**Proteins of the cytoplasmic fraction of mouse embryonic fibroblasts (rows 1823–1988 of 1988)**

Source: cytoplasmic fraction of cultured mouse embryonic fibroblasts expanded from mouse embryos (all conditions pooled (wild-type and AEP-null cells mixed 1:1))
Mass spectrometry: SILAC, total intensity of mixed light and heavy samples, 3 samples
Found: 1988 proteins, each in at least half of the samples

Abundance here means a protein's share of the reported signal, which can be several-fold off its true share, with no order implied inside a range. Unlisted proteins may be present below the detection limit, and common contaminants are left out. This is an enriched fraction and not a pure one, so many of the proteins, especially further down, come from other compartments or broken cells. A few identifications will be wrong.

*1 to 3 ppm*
Ankrd44 (Serine/threonine-protein phosphatase 6 regulatory ankyrin repeat subunit B)
Ap1s1 (AP-1 complex subunit sigma-1A)
Arfgef1/Arfgef2 (Brefeldin A-inhibited guanine nucleotide-exchange protein 1)
Arhgef28 (Rho guanine nucleotide exchange factor 28)
Arpc1a (Actin-related protein 2/3 complex subunit 1A)
Arsb (Arylsulfatase B)
Atxn7l3b (Ataxin-7-like protein 3B)
Banf1 (Barrier-to-autointegration factor)
Cab39l (Calcium-binding protein 39-like)
Cdk18 (Cyclin-dependent kinase 18)
Cdk2/Cdk3 (Cyclin-dependent kinase 2)
Chchd2 (Coiled-coil-helix-coiled-coil-helix domain-containing protein 2)
Chlsn (Cholesin)
Cog1 (Conserved oligomeric Golgi complex subunit 1)
Crybg3 (Beta/gamma crystallin domain-containing protein 3)
Cuta (Protein CutA)
Dck (Deoxycytidine kinase)
Dctn5 (Dynactin subunit 5)
Dennd10 (DENN domain-containing protein 10)
Desi1 (Desumoylating isopeptidase 1)
Dnajc24 (DnaJ homolog subfamily C member 24)
Dok1 (Docking protein 1)
Dusp12 (Dual specificity protein phosphatase 12)
Dynll2 (Dynein light chain 2, cytoplasmic)
Ehmt1 (Histone-lysine N-methyltransferase EHMT1)
Eif2b4 (Translation initiation factor eIF2B subunit delta)
Eif4e2 (Eukaryotic translation initiation factor 4E type 2)
Eif4ebp1 (Eukaryotic translation initiation factor 4E-binding protein 1)
Emc8 (ER membrane protein complex subunit 8)
Ensa (Alpha-endosulfine)
Eps15l1 (Epidermal growth factor receptor substrate 15-like 1)
Erh (Enhancer of rudimentary homolog)
Fbxo22 (F-box only protein 22)
Fgd3 (FYVE, RhoGEF and PH domain-containing protein 3)
Fhip2a (FHF complex subunit HOOK interacting protein 2A)
Fv4 (Retrovirus-related Env polyprotein from Fv-4 locus)
Gabarapl2 (Gamma-aminobutyric acid receptor-associated protein-like 2)
Gca (Grancalcin)
Gfpt2 (Glutamine--fructose-6-phosphate aminotransferase [isomerizing] 2)
Glul (Glutamine synthetase)
Gm20441 (glutathione transferase)
Gna14/Gna11 (Guanine nucleotide-binding protein subunit alpha-14)
Gsdmd (Gasdermin-D)
Gstm4 (Glutathione S-transferase Mu 4)
Gtf2a1 (Transcription initiation factor IIA subunit 1)
Gtf2a2 (Transcription initiation factor IIA subunit 2)
H1-2 (Histone H1.2)
H2ax (Histone H2AX)
Hdac6 (Protein deacetylase HDAC6)
Hmgn1 (Non-histone chromosomal protein HMG-14)
Hnrnpll (Heterogeneous nuclear ribonucleoprotein L-like)
Hypk (Huntingtin-interacting protein K)
Ift27 (Intraflagellar transport protein 27 homolog)
Igbp1 (Immunoglobulin-binding protein 1)
Impa2 (Inositol monophosphatase 2)
Ipo13 (Importin-13)
Kctd12b (Potassium channel tetramerisation domain containing 12b)
Lcp1 (Plastin-2)
Lgmn (Legumain)
Lhpp (Phospholysine phosphohistidine inorganic pyrophosphate phosphatase)
Lsm3 (U6 snRNA-associated Sm-like protein LSm3)
Luzp1 (Leucine zipper protein 1)
Lyplal1 (Lysophospholipase-like protein 1)
Mapre2 (Microtubule-associated protein RP/EB family member 2)
Mapre3 (Microtubule-associated protein RP/EB family member 3)
Med20 (Mediator of RNA polymerase II transcription subunit 20)
Mettl2 (tRNA N(3)-cytidine methyltransferase METTL2)
Mettl21A (Protein N-lysine methyltransferase METTL21A)
Mms19 (MMS19 nucleotide excision repair protein homolog)
Mrto4 (mRNA turnover protein 4 homolog)
Msto1 (Protein misato homolog 1)
Myo1b (Unconventional myosin-Ib)
Ncbp2 (Nuclear cap-binding protein subunit 2)
Osbpl11 (Oxysterol-binding protein-related protein 11)
Osbpl1a (Oxysterol-binding protein-related protein 1)
Ostc (Oligosaccharyltransferase complex subunit OSTC)
Pctp (Phosphatidylcholine transfer protein)
Pcyt2 (Ethanolamine-phosphate cytidylyltransferase)
Pde4d (3',5'-cyclic-AMP phosphodiesterase 4D)
Pdzd11 (PDZ domain-containing protein 11)
Pgm2l1 (Glucose 1,6-bisphosphate synthase)
Pip4k2c (Phosphatidylinositol 5-phosphate 4-kinase type-2 gamma)
Pla2g15 (Lysosomal phospholipase A and acyltransferase)
Polr2c (DNA-directed RNA polymerase II subunit RPB3)
Polr2e (DNA-directed RNA polymerases I, II, and III subunit RPABC1)
Ppp1r14a (Protein phosphatase 1 regulatory subunit 14A)
Prxl2b (Prostamide/prostaglandin F synthase)
Pts (6-pyruvoyl tetrahydrobiopterin synthase)
Pwp1 (Periodic tryptophan protein 1 homolog)
Pyroxd1 (Pyridine nucleotide-disulfide oxidoreductase domain-containing protein 1)
Q8C3W1 (Uncharacterized protein C1orf198 homolog)
Rab22a (Ras-related protein Rab-22A)
Rabac1 (Prenylated Rab acceptor protein 1)
Rbm12 (RNA-binding protein 12)
Rin1 (Ras and Rab interactor 1)
Ripor1 (Rho family-interacting cell polarization regulator 1)
Rpap3 (RNA polymerase II-associated protein 3)
Rtl8b (CAAX box 1 homolog A (Human))
Sec14l2 (SEC14-like protein 2)
Selenoh (Selenoprotein H)
Sh3bgrl2 (SH3 domain-binding glutamic acid-rich-like protein 2)
Sh3pxd2a (SH3 and PX domain-containing protein 2A)
Snrpb2 (U2 small nuclear ribonucleoprotein B'')
Snrpf (Small nuclear ribonucleoprotein F)
Srgap2/Srgap1 (SLIT-ROBO Rho GTPase-activating protein 2)
Srrm1 (Serine/arginine repetitive matrix protein 1)
Swi5 (DNA repair protein SWI5 homolog)
Tbc1d9b (TBC1 domain family member 9B)
Tbl1x/Tbl1xr1 (F-box-like/WD repeat-containing protein TBL1X)
Tmem263 (Transmembrane protein 263)
Tppp3 (Tubulin polymerization-promoting protein family member 3)
Trappc2 (Trafficking protein particle complex subunit 2)
Trappc2l (Trafficking protein particle complex subunit 2-like protein)
Trappc8 (Trafficking protein particle complex 8)
Trio (Triple functional domain protein)
Trip13 (Pachytene checkpoint protein 2 homolog)
Trmt10a (tRNA methyltransferase 10 homolog A)
Tsen15 (tRNA-splicing endonuclease subunit Sen15)
Tsen34 (tRNA-splicing endonuclease subunit Sen34)
Ttc9 (Tetratricopeptide repeat protein 9A)
Txnl4a (Thioredoxin-like protein 4A)
Ube2b (Ubiquitin-conjugating enzyme E2 B)
Ube3c (Ubiquitin-protein ligase E3C)
Usp19 (Ubiquitin carboxyl-terminal hydrolase 19)
Wdr6 (tRNA (34-2'-O)-methyltransferase regulator WDR6)
Xrcc6 (X-ray repair cross-complementing protein 6)
Zswim8 (Zinc finger SWIM domain-containing protein 8)
Zw10 (Centromere/kinetochore protein zw10 homolog)

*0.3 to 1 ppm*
Abitram (Protein Abitram)
Aktip (AKT-interacting protein)
Arl5a/Arl5b (ADP-ribosylation factor-like protein 5A)
Arpc5l (Actin-related protein 2/3 complex subunit 5-like protein)
Bcl2l2 (Bcl-2-like protein 2)
Bud31 (Protein BUD31 homolog)
Cand2 (Cullin-associated NEDD8-dissociated protein 2)
Cdk5rap3 (CDK5 regulatory subunit-associated protein 3)
Cnot9 (CCR4-NOT transcription complex subunit 9)
Commd10 (COMM domain-containing protein 10)
Dhrs11 (Dehydrogenase/reductase SDR family member 11)
Dph7 (Diphthine methyltransferase)
Dusp19 (Dual specificity protein phosphatase 19)
Exosc2 (Exosome complex component RRP4)
Exosc4 (Exosome complex component RRP41)
Eya3 (Protein phosphatase EYA3)
Fam50a (Protein FAM50A)
Gskip (GSK3B-interacting protein)
Lsm7 (U6 snRNA-associated Sm-like protein LSm7)
Mettl27 (Methyltransferase like 27)
Nle1 (Notchless protein homolog 1)
Pitpnc1 (Cytoplasmic phosphatidylinositol transfer protein 1)
Pno1 (RNA-binding protein PNO1)
Polr1d (DNA-directed RNA polymerases I and III subunit RPAC2)
Ppp1r12b (Protein phosphatase 1 regulatory subunit 12B)
Pxn (Paxillin)
Q5EBG8 (Uncharacterized protein C1orf50 homolog)
Rbm39 (RNA-binding protein 39)
Shc1 (SHC-transforming protein 1)
Sirt5 (NAD-dependent protein deacylase sirtuin-5, mitochondrial)
Styx (Serine/threonine/tyrosine-interacting protein)
Tango2 (Transport and Golgi organization 2 homolog)
Tpk1 (Thiamine pyrophosphokinase 1)
Trappc1 (Trafficking protein particle complex subunit 1)
Trmt6 (tRNA (adenine(58)-N(1))-methyltransferase non-catalytic subunit TRM6)
Ube2a (Ubiquitin-conjugating enzyme E2 A)
Washc3 (WASH complex subunit 3)
Znf622 (Cytoplasmic 60S subunit biogenesis factor ZNF622)